## Nitroreductase (BT_3392), Bacteroides thetaiotaomicron [Q8A2B3]

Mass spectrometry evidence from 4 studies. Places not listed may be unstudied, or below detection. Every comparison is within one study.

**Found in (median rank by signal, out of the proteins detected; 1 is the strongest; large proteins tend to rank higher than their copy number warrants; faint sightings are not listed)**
• cultured cells (Bacteroides thetaiotaomicron with Agathobacter rectalis) — #100 of 2000 (1 study)
• cultured cells — #400 of 1900 (4 studies, 130 to 860)

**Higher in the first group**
• whole cells of Bacteroides thetaiotaomicron VPI-5482 | BT1221 (G6PDH) deletion vs wild type | 4.2-fold (n=6)
• whole cells of Bacteroides thetaiotaomicron VPI-5482 | rokA (glucokinase) deletion vs wild type | 4.6-fold (n=5)
• whole cells of Bacteroides thetaiotaomicron VPI-5482 | rokA deletion in ppGpp0 background vs ppGpp0 alone | 3-fold (n=6)